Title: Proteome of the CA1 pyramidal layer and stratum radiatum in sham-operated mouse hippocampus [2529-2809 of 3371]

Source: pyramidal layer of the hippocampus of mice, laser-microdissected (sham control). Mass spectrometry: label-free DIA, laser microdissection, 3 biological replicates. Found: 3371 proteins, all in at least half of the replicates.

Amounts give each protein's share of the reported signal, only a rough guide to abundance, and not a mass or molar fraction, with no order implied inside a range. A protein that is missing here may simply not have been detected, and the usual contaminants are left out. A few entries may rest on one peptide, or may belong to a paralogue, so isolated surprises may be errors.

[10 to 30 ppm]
Acetoacetyl-CoA synthetase (Aacs); ATP-dependent translocase ABCB1 (Abcb1a); ATP-binding cassette sub-family E member 1 (Abce1); Long-chain-fatty-acid--CoA ligase 1 (Acsl1); Fatty acid CoA ligase Acsl3 (Acsl3); Actin, alpha cardiac muscle 1 (Actc1/Acta1); Aminoacylase-1 (Acy1); AarF domain-containing protein kinase 1 (Adck1); Adhesion G protein-coupled receptor B2 (Adgrb2); ADP-ribosylhydrolase ARH3 (Adprs); Acylglycerol kinase, mitochondrial (Agk); Protein argonaute-1 (Ago1); Protein argonaute-3 (Ago3); 1-acyl-sn-glycerol-3-phosphate acyltransferase gamma (Agpat3); Agrin (Agrn); A-kinase anchor protein 7 isoform alpha (Akap7); Delta-1-pyrroline-5-carboxylate dehydrogenase, mitochondrial (Aldh4a1); Ankyrin-1 (Ank1); ADP-ribosylation factor GTPase-activating protein 2 (Arfgap2); Brefeldin A-inhibited guanine nucleotide-exchange protein 3 (Arfgef3); Rho GTPase-activating protein 12 (Arhgap12); Rho guanine nucleotide exchange factor 17 (Arhgef17); Rho guanine nucleotide exchange factor 28 (Arhgef28); ATP synthase F(0) complex subunit g, mitochondrial (Atp5mg).
Renin receptor (Atp6ap2); Attractin (Atrn); BRISC and BRCA1-A complex member 2 (Babam2); 2-oxoisovalerate dehydrogenase subunit alpha, mitochondrial (Bckdha); Dual E2 ubiquitin-conjugating enzyme/E3 ubiquitin-protein ligase BIRC6 (Birc6); BRO1 domain-containing protein BROX (Brox); Carbonic anhydrase 4 (Ca4); Voltage-dependent L-type calcium channel subunit beta-3 (Cacnb3); Calcium-dependent secretion activator 2 (Cadps2); Calcium/calmodulin-dependent protein kinase type 1 (Camk1); Calmodulin-regulated spectrin-associated protein 2 (Camsap2); Chromobox protein homolog 1 (Cbx1); Chromobox protein homolog 5 (Cbx5); Coiled-coil and C2 domain-containing protein 1A (Cc2d1a); Coiled-coil domain-containing protein 92 (Ccdc92); Coiled-coil domain-containing protein 93 (Ccdc93); Cerebral cavernous malformations protein 2 homolog (Ccm2); OX-2 membrane glycoprotein (Cd200); Cell division cycle protein 16 homolog (Cdc16); Cell division cycle protein 23 homolog (Cdc23); Cyclin-dependent kinase inhibitor 1B (Cdkn1b); CDKN2A-interacting protein (Cdkn2aip); Centrin-1 (Cetn1/Cetn2); Cilia- and flagella-associated protein 20 (Cfap20).
Calcium homeostasis endoplasmic reticulum protein (Cherp); Chitinase domain-containing protein 1 (Chid1); Cold-inducible RNA-binding protein (Cirbp); H(+)/Cl(-) exchange transporter 6 (Clcn6); Chloride intracellular channel protein 4 (Clic4); Putative lipid scramblase CLPTM1 (Clptm1); Clavesin-2 (Clvs2); Calponin-3 (Cnn3); Ciliary neurotrophic factor receptor subunit alpha (Cntfr); Conserved oligomeric Golgi complex subunit 7 (Cog7); Collagen alpha-1(IV) chain (Col4a1); COMM domain-containing protein 3 (Commd3); Ubiquinone biosynthesis monooxygenase COQ6, mitochondrial (Coq6); Copine-7 (Cpne7); Carnitine O-acetyltransferase (Crat); Rootletin (Crocc); Casein kinase I isoform gamma-1 (Csnk1g1); CTP synthase 1 (Ctps1); CUE domain-containing protein 2 (Cuedc2); Cullin-4A (Cul4a); Cytoglobin (Cygb); Small ribosomal subunit protein mS29 (Dap3); Dysbindin domain-containing protein 2 (Dbndd2); Netrin receptor DCC (Dcc).
m7GpppX diphosphatase (Dcps); ATP synthase subunit s, mitochondrial (Dmac2l); DnaJ homolog subfamily B member 4 (Dnajb4); Delta(3,5)-Delta(2,4)-dienoyl-CoA isomerase, mitochondrial (Ech1); Enoyl-CoA delta isomerase 2 (Eci2); Enhancer of mRNA-decapping protein 3 (Edc3); Elongator complex protein 1 (Elp1); Elongator complex protein 3 (Elp3); Echinoderm microtubule-associated protein-like 2 (Eml2); Endonuclease domain-containing 1 protein (Endod1); Ephrin type-B receptor 2 (Ephb2); Endoplasmic reticulum metallopeptidase 1 (Ermp1); Exostosin-like 2 (Extl2); Tissue factor (F3); Protein FAM131B (Fam131b); Protein FAM171B (Fam171b); Protein FAM210B, mitochondrial (Fam210b); Protein FAM234B (Fam234b); Fibrinogen C domain-containing protein 1 (Fibcd1); Acidic fibroblast growth factor intracellular-binding protein (Fibp); Mitochondrial fission 1 protein (Fis1); Fructosamine-3-kinase (Fn3k); Forkhead box protein K1 (Foxk1); Polypeptide N-acetylgalactosaminyltransferase 17 (Galnt17).
Non-lysosomal glucosylceramidase (Gba2); Stalled ribosome sensor GCN1 (Gcn1); Lysophospholipase D GDPD1 (Gdpd1); Golgi to ER traffic protein 4 homolog (Get4); FAD-linked sulfhydryl oxidase ALR (Gfer); GDNF family receptor alpha-2 (Gfra2); PDZ domain-containing protein GIPC1 (Gipc1); Prosaposin receptor GPR37 (Gpr37); GRIP1-associated protein 1 (Gripap1); G protein-coupled receptor kinase 6 (Grk6); Maleylacetoacetate isomerase (Gstz1); Glycogen [starch] synthase, muscle (Gys1); Hemoglobin subunit beta-1 (Hbb-b1); Protein deacetylase HDAC6 (Hdac6); E3 ubiquitin-protein ligase HECTD1 (Hectd1); Huntingtin-interacting protein 1-related protein (Hip1r); Heme oxygenase 2 (Hmox2); Hippocalcin-like protein 1 (Hpcal1); 3-hydroxyacyl-CoA dehydrogenase type-2 (Hsd17b10); Estradiol 17-beta-dehydrogenase 11 (Hsd17b11); Hydroxysteroid dehydrogenase-like protein 2 (Hsdl2); IgE-binding protein (Iap); Phosphatidylinositide phosphatase SAC2 (Inpp5f); Importin-4 (Ipo4).
Importin-5 (Ipo5); Integrin alpha-6 (Itga6); BTB/POZ domain-containing protein KCTD6 (Kctd6); Kinectin (Ktn1); Endoribonuclease LACTB2 (Lactb2); Laminin subunit alpha-5 (Lama5); Lysosome-associated membrane glycoprotein 1 (Lamp1); Ragulator complex protein LAMTOR3 (Lamtor3); La-related protein 1 (Larp1); Leucyl-cystinyl aminopeptidase (Lnpep); Lysophosphatidylcholine acyltransferase 1 (Lpcat1); Leucine-rich repeat and fibronectin type-III domain-containing protein 2 (Lrfn2); Leucine-rich repeat-containing protein 40 (Lrrc40); Protein LSM12 (Lsm12); Putative RNA-binding protein Luc7-like 1 (Luc7l); C-Jun-amino-terminal kinase-interacting protein 3 (Mapk8ip3); Methionine--tRNA ligase, mitochondrial (Mars2); Microtubule-associated serine/threonine-protein kinase 3 (Mast3); Nucleotidyltransferase MB21D2 (Mb21d2); Membrane-bound transcription factor site-1 protease (Mbtps1); Malonyl-CoA-acyl carrier protein transacylase, mitochondrial (Mcat); Methylcrotonoyl-CoA carboxylase subunit alpha, mitochondrial (Mccc1); Methylcrotonoyl-CoA carboxylase beta chain, mitochondrial (Mccc2); Mitochondrial dynamics protein MID51 (Mief1).
Protein MIX23 (Mix23); Protein MON2 homolog (Mon2); Mannose-6-phosphate isomerase (Mpi); MAGUK p55 subfamily member 3 (Mpp3); Large ribosomal subunit protein bL17m (Mrpl17); Large ribosomal subunit protein uL18m (Mrpl18); Large ribosomal subunit protein uL2m (Mrpl2); Large ribosomal subunit protein mL43 (Mrpl43); Large ribosomal subunit protein mL53 (Mrpl53); Small ribosomal subunit protein mS40 (Mrps18b); Small ribosomal subunit protein bS1m (Mrps28); Large ribosomal subunit protein mL65 (Mrps30); Small ribosomal subunit protein uS7m (Mrps7); Myocardin-related transcription factor B (Mrtfb); Metallothionein-1 (Mt1); Myotubularin-related protein 12 (Mtmr12); Phosphatidylinositol-3-phosphate phosphatase MTMR7 (Mtmr7); Myb-binding protein 1A (Mybbp1a); Unconventional myosin-VI (Myo6); N-alpha-acetyltransferase 20 (Naa20); NEDD8-activating enzyme E1 regulatory subunit (Nae1); N-acetylaspartate synthetase (Nat8l); NADH dehydrogenase [ubiquinone] 1 alpha subcomplex assembly factor 3 (Ndufaf3); Serine/threonine-protein kinase Nek6 (Nek6/Nek7).
Protein kinase C-binding protein NELL2 (Nell2); Ribosome quality control complex subunit NEMF (Nemf); Omega-amidase NIT2 (Nit2); NLR family member X1 (Nlrx1); NmrA-like family domain-containing protein 1 (Nmral1); Glycylpeptide N-tetradecanoyltransferase 2 (Nmt2); NAD(P) transhydrogenase, mitochondrial (Nnt); Nucleolar and coiled-body phosphoprotein 1 (Nolc1); Neurexin-2 (Nrxn2); Cytosolic purine 5'-nucleotidase (Nt5c2); NudC domain-containing protein 1 (Nudcd1); ADP-sugar pyrophosphatase (Nudt5); NTF2-related export protein 2 (Nxt2/Nxt1); Inositol polyphosphate 5-phosphatase OCRL (Ocrl); Opioid growth factor receptor (Ogfr); Opioid growth factor receptor-like protein 1 (Ogfrl1); Optic atrophy 3 protein homolog (Opa3); Oxysterol-binding protein 1 (Osbp); Oxysterol-binding protein-related protein 6 (Osbpl6); Oxysterol-binding protein-related protein 8 (Osbpl8); tRNA N6-adenosine threonylcarbamoyltransferase (Osgep); Platelet-activating factor acetylhydrolase IB subunit alpha1 (Pafah1b3); Propionyl-CoA carboxylase beta chain, mitochondrial (Pccb); 3',5'-cyclic-AMP phosphodiesterase 4A (Pde4a).
3-phosphoinositide-dependent protein kinase 1 (Pdpk1); Pyruvate dehydrogenase phosphatase regulatory subunit, mitochondrial (Pdpr); Proline-, glutamic acid- and leucine-rich protein 1 (Pelp1); Peroxisomal targeting signal 1 receptor (Pex5); Phosphoinositide 3-kinase regulatory subunit 4 (Pik3r4); Phosphatidylinositol 4-phosphate 5-kinase type-1 alpha (Pip5k1a); 1-phosphatidylinositol 4,5-bisphosphate phosphodiesterase delta-1 (Plcd1); 1-phosphatidylinositol 4,5-bisphosphate phosphodiesterase eta-2 (Plch2); Plasminogen receptor (KT) (Plgrkt); Mitochondrial-processing peptidase subunit alpha (Pmpca); Peptidyl-prolyl cis-trans isomerase F, mitochondrial (Ppif); Serine/threonine-protein phosphatase 2A 56 kDa regulatory subunit alpha isoform (Ppp2r5a); Serine/threonine-protein phosphatase 4 regulatory subunit 4 (Ppp4r4); Protein PRRC2A (Prrc2a); Serine protease 48 (Prss48); Phosphatidylinositol 3,4,5-trisphosphate 3-phosphatase and dual-specificity protein phosphatase PTEN (Pten); Tyrosine-protein phosphatase non-receptor type 3 (Ptpn3); UPF0598 protein C8orf82 homolog (Q8VE95); Rab11 family-interacting protein 5 (Rab11fip5); Ras-related protein Rab-15 (Rab15); Ras-related protein Rab-30 (Rab30); Ras-related protein Rab-33B (Rab33b); Ras-related protein Rab-8B (Rab8b); E3 SUMO-protein ligase RanBP2 (Ranbp2).
Ras-related protein Rap-1b (Rap1b); Rap1 GTPase-activating protein 2 (Rap1gap2); Ras GTPase-activating protein 3 (Rasa3); Ras-specific guanine nucleotide-releasing factor 2 (Rasgrf2); RNA-binding protein 42 (Rbm42); Raftlin-2 (Rftn2); GTP-binding protein Rheb (Rheb); Chaperone Ric-8A (Ric8a); E3 ubiquitin-protein ligase RNF14 (Rnf14); Roundabout homolog 2 (Robo2); Ribosome-binding protein 1 (Rrbp1); RUN domain-containing protein 3A (Rundc3a); Secretory carrier-associated membrane protein 4 (Scamp4); Sec1 family domain-containing protein 1 (Scfd1); Sodium channel regulatory subunit beta-3 (Scn3b); Sodium channel protein type 8 subunit alpha (Scn8a); SCY1-like protein 2 (Scyl2); Syntenin-1 (Sdcbp); Protein transport protein Sec24A (Sec24a); Neuroserpin (Serpini1); Actin-histidine N-methyltransferase (Setd3); Small G protein signaling modulator 1 (Sgsm1); Solute carrier family 12 member 2 (Slc12a2); Proton myo-inositol cotransporter (Slc2a13).
SLIT and NTRK-like protein 1 (Slitrk1); SWI/SNF-related matrix-associated actin-dependent regulator of chromatin subfamily D member 1 (Smarcd1); Structural maintenance of chromosomes protein 1A (Smc1a); Sorting nexin-30 (Snx30); Sorting nexin-6 (Snx6); FACT complex subunit SSRP1 (Ssrp1); Stathmin-3 (Stmn3); Sulfite oxidase, mitochondrial (Suox); Transgelin-2 (Tagln2); General receptor for phosphoinositides 1-associated scaffold protein (Tamalin); TBC1 domain family member 1 (Tbc1d1); Serine/threonine-protein kinase TBK1 (Tbk1); Transducin beta-like protein 2 (Tbl2); Transcription factor 4 (Tcf4); Teneurin-3 (Tenm3); Mitochondrial import inner membrane translocase subunit TIM50 (Timm50); Triokinase/FMN cyclase (Tkfc); Transmembrane protein 160 (Tmem160); Tenascin (Tnc); Transportin-1 (Tnpo1); Trafficking protein particle complex subunit 12 (Trappc12); CCA tRNA nucleotidyltransferase 1, mitochondrial (Trnt1); Protein tweety homolog 1 (Ttyh1); Protein tweety homolog 3 (Ttyh3).
Gamma-tubulin complex component 3 (Tubgcp3); U2 snRNP-associated SURP motif-containing protein (U2surp); UDP-N-acetylhexosamine pyrophosphorylase-like protein 1 (Uap1l1); Ubiquitin-protein ligase E3C (Ube3c); UBX domain-containing protein 7 (Ubxn7); Ubiquinol-cytochrome c reductase complex assembly factor 1 (Uqcc1); Uroporphyrinogen decarboxylase (Urod); Uroporphyrinogen-III synthase (Uros); Ubiquitin carboxyl-terminal hydrolase 10 (Usp10); Vascular cell adhesion protein 1 (Vcam1); Vacuolar protein sorting-associated protein 16 homolog (Vps16); Vacuolar protein sorting-associated protein 33B (Vps33b); VPS35 endosomal protein-sorting factor-like (Vps35l); Vacuolar protein sorting-associated protein 4B (Vps4b); von Willebrand factor A domain-containing protein 8 (Vwa8); WW domain-binding protein 11 (Wbp11); Methylosome protein WDR77 (Wdr77).